PBANKA_0922100, 40S ribosomal protein S18, putative in Plasmodium berghei

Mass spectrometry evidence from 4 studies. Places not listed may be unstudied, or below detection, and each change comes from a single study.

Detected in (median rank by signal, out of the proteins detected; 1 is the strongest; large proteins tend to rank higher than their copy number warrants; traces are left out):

- schizonts [no. 300 of 1800 (1 study)]
- zygotes [no. 340 of 1200 (1 study)]
- salivary gland (Anopheles gambiae with Plasmodium berghei) [no. 760 of 3000 (1 study)]

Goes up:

- salivary glands of adult female Anopheles gambiae mosquitoes; Plasmodium berghei infection vs uninfected: quantified only in P. berghei infected (n=3)

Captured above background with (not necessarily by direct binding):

- anti-RFP pull-downs from Plasmodium berghei ANKA schizonts; mCherry-PP1c pull-down vs wild-type control pull-down: 2.1-fold (n=5)